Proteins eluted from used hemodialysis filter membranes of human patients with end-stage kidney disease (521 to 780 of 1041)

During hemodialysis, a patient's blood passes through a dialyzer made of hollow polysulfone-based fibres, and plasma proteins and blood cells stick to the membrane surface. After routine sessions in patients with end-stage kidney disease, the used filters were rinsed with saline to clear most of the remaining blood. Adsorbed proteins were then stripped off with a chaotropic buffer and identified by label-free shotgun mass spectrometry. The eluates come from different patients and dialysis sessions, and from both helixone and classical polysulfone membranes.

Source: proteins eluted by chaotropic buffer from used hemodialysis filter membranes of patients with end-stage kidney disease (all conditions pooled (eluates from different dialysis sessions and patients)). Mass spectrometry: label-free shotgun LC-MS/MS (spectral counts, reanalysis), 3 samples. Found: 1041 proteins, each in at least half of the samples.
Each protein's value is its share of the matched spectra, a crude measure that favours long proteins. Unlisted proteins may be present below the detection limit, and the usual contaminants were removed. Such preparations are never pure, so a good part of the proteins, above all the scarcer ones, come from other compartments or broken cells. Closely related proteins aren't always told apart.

APOF: 0.034%, usual location: secreted; UBE2L3: 0.034%, usual location: nucleus and cytoplasm; HPR: 0.034%, usual location: secreted; GHRL: 0.034%, usual location: secreted; NAPRT: 0.034%, usual location: cytoplasm and cytosol; SERPINA4: 0.034%, usual location: secreted; TGFB1: 0.034%, usual location: secreted and extracellular space; ANXA5: 0.034%; EIF4A1: 0.033%, usual location: cytoplasm and perinuclear region; RAB6B: 0.033%, usual location: Golgi and endoplasmic reticulum; RSU1: 0.033%; HNRNPU: 0.033%, usual location: nucleus and chromosome; YWHAQ: 0.032%, usual location: cytoplasm; FBLN1: 0.032%, usual location: secreted and extracellular space; PTGS1: 0.032%, usual location: microsome membrane and endoplasmic reticulum; IGKV3-20: 0.032%, usual location: secreted and cell membrane; PPP2R1A: 0.032%, usual location: cytoplasm and nucleus; CLTB: 0.032%, usual location: cytoplasmic vesicle membrane and membrane; TUBB4B: 0.032%, usual location: cytoplasm and cytoskeleton; SLC25A3: 0.032%, usual location: mitochondrion; EIF3J: 0.032%, usual location: cytoplasm; STAT5B: 0.032%, usual location: cytoplasm and nucleus; PSMD4: 0.032%; TSN: 0.032%, usual location: cytoplasm and nucleus; FHL1: 0.032%, usual location: cytoplasm and nucleus; TJP2: 0.031%, usual location: cell junction and adherens junction; IDH1: 0.031%, usual location: cytoplasm and cytosol.
ATP6V1A: 0.031%, usual location: cytoplasm and cytosol; STX11: 0.031%, usual location: membrane and Golgi; LAP3: 0.031%, usual location: cytoplasm; SERPINA6: 0.031%, usual location: secreted; NME2: 0.031%, usual location: cytoplasm and cell projection; CILP: 0.031%, usual location: secreted and extracellular space; GDI1: 0.031%, usual location: cytoplasm and Golgi; AGO2: 0.031%, usual location: cytoplasm and p-body; GP1BB: 0.031%, usual location: membrane; B2M: 0.031%, usual location: secreted and cell surface; AHNAK: 0.031%, usual location: nucleus; PSMD6: 0.031%; GP5: 0.03%, usual location: membrane; SERPINB6: 0.03%, usual location: cytoplasm; PRNP: 0.03%, usual location: cell membrane and Golgi; PPP1R7: 0.03%, usual location: nucleus; AZU1: 0.03%, usual location: cytoplasmic granule membrane; DNM2: 0.03%, usual location: cytoplasm and cytoskeleton; GP9: 0.03%, usual location: membrane; SLC25A5: 0.03%, usual location: mitochondrion and membrane; VDAC2: 0.03%, usual location: mitochondrion and membrane; CLIC4: 0.03%, usual location: cytoplasm and cytoskeleton; VDAC3: 0.03%, usual location: mitochondrion and membrane; NPM1: 0.03%, usual location: nucleus and nucleolus; BGLAP: 0.03%, usual location: secreted; CDH2: 0.03%, usual location: cell membrane and sarcolemma; GRB2: 0.03%, usual location: nucleus and cytoplasm.
NSF: 0.03%, usual location: cytoplasm; ACADVL: 0.03%, usual location: mitochondrion; MLEC: 0.03%, usual location: endoplasmic reticulum; RAB1B: 0.03%, usual location: cytoplasm and membrane; ENO2: 0.029%, usual location: cytoplasm and cell membrane; PGLYRP2: 0.029%, usual location: secreted and membrane; LUM: 0.029%, usual location: secreted and extracellular space; DCUN1D1: 0.029%, usual location: nucleus and cytoplasm; ANXA2: 0.029%, usual location: secreted and extracellular space; ITGA2: 0.029%, usual location: membrane; SND1: 0.029%, usual location: cytoplasm and nucleus; PTGDS: 0.029%, usual location: rough endoplasmic reticulum and nucleus; PRDX4: 0.029%, usual location: cytoplasm and endoplasmic reticulum; PPP1CB: 0.029%, usual location: cytoplasm and nucleus; UBE2N: 0.029%, usual location: nucleus and cytoplasm; CSRP1: 0.029%, usual location: nucleus; CAPG: 0.028%, usual location: nucleus and cytoplasm; C1QC: 0.028%, usual location: secreted and cell surface; NCL: 0.028%, usual location: nucleus and nucleolus; EPS15L1: 0.028%, usual location: cell membrane and nucleus; NCF2: 0.028%, usual location: cytoplasm; MPP1: 0.028%, usual location: cell membrane and cell projection; ACTR1A: 0.028%, usual location: cytoplasm and cytoskeleton; SKAP2: 0.028%, usual location: cytoplasm; LPA: 0.027%; TMED2: 0.027%, usual location: cytoplasmic vesicle membrane and cytoplasmic vesicle; LYZ: 0.027%, usual location: secreted.
MAPK1: 0.027%, usual location: cytoplasm and cytoskeleton; UCHL3: 0.027%, usual location: cytoplasm; ENDOD1: 0.027%, usual location: secreted; GAPVD1: 0.027%, usual location: membrane and endosome; PRDX5: 0.027%, usual location: mitochondrion and cytoplasm; HMBS: 0.027%, usual location: cytoplasm and cytosol; IGHV4-59: 0.027%, usual location: secreted and cell membrane; VAT1: 0.027%, usual location: cytoplasm and mitochondrion; MMP8: 0.027%, usual location: cytoplasmic granule and secreted; CLINT1: 0.027%, usual location: cytoplasm and perinuclear region; LRRFIP2: 0.027%; CYBB: 0.027%, usual location: cell membrane; PAFAH1B1: 0.027%, usual location: cytoplasm and cytoskeleton; CRLF3: 0.027%, usual location: cytoplasm; MANF: 0.026%, usual location: secreted and endoplasmic reticulum; PYGB: 0.026%; VPS35: 0.026%, usual location: cytoplasm and membrane; HK3: 0.026%; RAB8A: 0.026%, usual location: cell membrane and Golgi; HNRNPF: 0.026%, usual location: nucleus and nucleoplasm; CYBA: 0.026%, usual location: cell membrane; OPTN: 0.026%, usual location: cytoplasm and perinuclear region; MYH10: 0.026%, usual location: cell projection and lamellipodium; PPIF: 0.026%, usual location: mitochondrion; RNASE2: 0.026%, usual location: lysosome and cytoplasmic granule; RUVBL1: 0.026%, usual location: nucleus and nucleoplasm; PSMB7: 0.026%, usual location: cytoplasm and nucleus.
PAK2: 0.026%, usual location: cytoplasm and nucleus; ARG1: 0.026%, usual location: cytoplasm and cytoplasmic granule; CPPED1: 0.026%, usual location: cytoplasm; LYN: 0.026%, usual location: cell membrane and nucleus; LPCAT2: 0.025%, usual location: endoplasmic reticulum and Golgi; BPI: 0.025%, usual location: secreted and cytoplasmic granule membrane; EFEMP1: 0.025%, usual location: secreted and extracellular space; HLA-E: 0.025%, usual location: cell membrane and Golgi; HYOU1: 0.025%, usual location: endoplasmic reticulum; ALDOC: 0.025%; HBG1: 0.025%; RANBP1: 0.025%; SLC2A3: 0.025%, usual location: cell membrane and perikaryon; CDC42: 0.025%, usual location: cell membrane and cytoplasm; HUWE1: 0.025%, usual location: cytoplasm and nucleus; ARHGAP18: 0.025%, usual location: cytoplasm; LXN: 0.024%, usual location: cytoplasm; IGHV5-51: 0.024%, usual location: secreted and cell membrane; S100A6: 0.024%, usual location: nucleus and cytoplasm; FMNL1: 0.024%, usual location: cytoplasm and cell membrane; USO1: 0.024%, usual location: cytoplasm and cytosol; LOX: 0.024%, usual location: secreted and extracellular space; NPEPPS: 0.024%, usual location: cytoplasm and cytosol; SAA4: 0.024%, usual location: secreted; ARPC4: 0.024%, usual location: cytoplasm and cytoskeleton; RDX: 0.024%, usual location: cell membrane and cytoplasm; DARS1: 0.024%, usual location: cytoplasm and cytosol.
VSIR: 0.024%, usual location: cell membrane; CLTA: 0.024%, usual location: cytoplasmic vesicle membrane and membrane; NONO: 0.024%, usual location: nucleus and nucleolus; CLC: 0.024%, usual location: cytoplasm and cytosol; LPL: 0.023%, usual location: cell membrane and secreted; PSMC5: 0.023%, usual location: cytoplasm and nucleus; CBX3: 0.023%, usual location: nucleus; ARRB1: 0.023%, usual location: cytoplasm and nucleus; ARPC3: 0.023%, usual location: cytoplasm and cytoskeleton; PADI4: 0.023%, usual location: cytoplasm and nucleus; RAP2B: 0.023%, usual location: recycling endosome membrane; IGKV1-6: 0.023%, usual location: secreted and cell membrane; PSMB1: 0.023%, usual location: cytoplasm and nucleus; SNAP23: 0.023%, usual location: cell membrane and synapse; CFHR2: 0.023%, usual location: secreted; MGLL: 0.023%, usual location: cytoplasm and cytosol; TPD52L2: 0.023%; CNN2: 0.023%; CUL2: 0.023%, usual location: nucleus; PSMC6: 0.022%, usual location: cytoplasm and nucleus; TBXAS1: 0.022%, usual location: endoplasmic reticulum; GSTM2: 0.022%, usual location: cytoplasm; BSG: 0.022%, usual location: melanosome and cell membrane; NUTF2: 0.022%, usual location: cytoplasm and cytosol; FYB1: 0.022%, usual location: cytoplasm and nucleus; LAMP1: 0.022%, usual location: lysosome and endosome membrane; RPN1: 0.022%, usual location: endoplasmic reticulum and melanosome.
TKFC: 0.022%; EEF1B2: 0.022%; PRKCB: 0.022%, usual location: cytoplasm and nucleus; AP1M1: 0.022%, usual location: Golgi and cytoplasmic vesicle; USP9X: 0.022%, usual location: cytoplasm and cytosol; HMGN2: 0.022%, usual location: nucleus and cytoplasm; TRIM58: 0.022%; AK2: 0.022%, usual location: mitochondrion; RGS10: 0.022%, usual location: cytoplasm and cytosol; CRYAB: 0.022%, usual location: cytoplasm and nucleus; PTPN12: 0.022%, usual location: cytoplasm and cell junction; GFUS: 0.022%; APOM: 0.021%, usual location: secreted; DMKN: 0.021%, usual location: secreted; ALDH16A1: 0.021%; TUBA8: 0.021%, usual location: cytoplasm and cytoskeleton; F9: 0.021%, usual location: secreted; RTN3: 0.021%, usual location: endoplasmic reticulum and Golgi; LMAN1: 0.021%, usual location: endoplasmic reticulum and Golgi; CUL1: 0.021%; COX4I1: 0.021%, usual location: mitochondrion; NQO2: 0.021%, usual location: cytoplasm; PDLIM5: 0.021%, usual location: postsynaptic density and presynapse; LCP2: 0.021%, usual location: cytoplasm; PFKP: 0.021%, usual location: cytoplasm; PPME1: 0.021%; RFESD: 0.021%.
SGTA: 0.021%, usual location: cytoplasm and nucleus; CYB5R3: 0.021%, usual location: endoplasmic reticulum and mitochondrion; FLII: 0.021%, usual location: nucleus and cytoplasm; CCL14: 0.02%, usual location: secreted; PCSK9: 0.02%, usual location: cytoplasm and secreted; WBP2: 0.02%, usual location: cytoplasm and nucleus; SERPINB9: 0.02%, usual location: cytoplasm; OTUB1: 0.02%, usual location: cytoplasm; PEPD: 0.02%; YOD1: 0.02%, usual location: cytoplasm; DPYSL2: 0.02%, usual location: cytoplasm and cytosol; HBQ1: 0.02%; IGFBP5: 0.02%, usual location: secreted and cytoplasm; CSK: 0.02%, usual location: cytoplasm and cell membrane; DPT: 0.02%, usual location: secreted and extracellular space; EMD: 0.02%, usual location: nucleus; USP7: 0.02%, usual location: nucleus and cytoplasm; H1-5: 0.02%, usual location: nucleus and chromosome; TMED10: 0.02%, usual location: endoplasmic reticulum and Golgi; CHMP2A: 0.02%, usual location: late endosome membrane and nucleus; LANCL1: 0.02%, usual location: cytoplasm and cell membrane; SELENOP: 0.02%, usual location: secreted; LRRFIP1: 0.02%, usual location: nucleus and cytoplasm; PSMC1: 0.02%, usual location: cytoplasm and nucleus; FN3KRP: 0.019%; MYL11: 0.019%; CLEC3B: 0.019%, usual location: secreted.
IGLV3-21: 0.019%, usual location: secreted and cell membrane; HNRNPA1: 0.019%, usual location: nucleus and cytoplasm; IGHV3-15: 0.019%, usual location: secreted and cell membrane; IGKV2D-29: 0.019%, usual location: secreted and cell membrane; PTPN11: 0.019%, usual location: cytoplasm and nucleus; DEFA6: 0.019%, usual location: secreted and cytoplasmic vesicle; IGHV6-1: 0.019%, usual location: secreted and cell membrane; PRKCD: 0.019%, usual location: cytoplasm and perinuclear region; CD47: 0.019%, usual location: cell membrane; PPP1R12A: 0.019%, usual location: cytoplasm and cytoskeleton; PSMD10: 0.019%, usual location: cytoplasm and nucleus; MAP2K3: 0.019%; CTSD: 0.019%, usual location: lysosome and melanosome; PDE5A: 0.019%; PSMD5: 0.019%; HNRNPA2B1: 0.019%, usual location: nucleus and nucleoplasm; SERPINB10: 0.018%, usual location: nucleus and cytoplasm; ERAP1: 0.018%, usual location: endoplasmic reticulum; CAB39: 0.018%, usual location: cytoplasm; WAS: 0.018%, usual location: cytoplasm and cytoskeleton; IGKV3-11: 0.018%, usual location: secreted and cell membrane; FN3K: 0.018%; HGS: 0.018%, usual location: cytoplasm and early endosome membrane; GLRX3: 0.018%, usual location: cytoplasm and cytosol; IST1: 0.018%, usual location: cytoplasmic vesicle and cytoplasm; PSMD13: 0.018%; GPX1: 0.018%, usual location: cytoplasm and mitochondrion.
DBI: 0.017%, usual location: endoplasmic reticulum and Golgi; LRG1: 0.017%, usual location: secreted; SH3BGRL2: 0.017%, usual location: nucleus; SPP2: 0.017%, usual location: secreted; NUDT5: 0.017%, usual location: nucleus; IGHV3-7: 0.017%, usual location: secreted and cell membrane; HLA-B: 0.017%, usual location: cell membrane and endoplasmic reticulum; SEPTIN5: 0.017%, usual location: cytoplasm and cytoskeleton; CD63: 0.017%, usual location: cell membrane and lysosome; HNRNPM: 0.017%, usual location: nucleus and nucleolus; SYK: 0.017%, usual location: cell membrane and cytoplasm; GPLD1: 0.017%, usual location: secreted; CPN2: 0.017%, usual location: secreted; MYL2: 0.017%, usual location: cytoplasm and myofibril; IGHV4-28: 0.017%, usual location: secreted and cell membrane; LMAN2: 0.017%, usual location: endoplasmic reticulum and Golgi; DLD: 0.017%, usual location: mitochondrion and nucleus.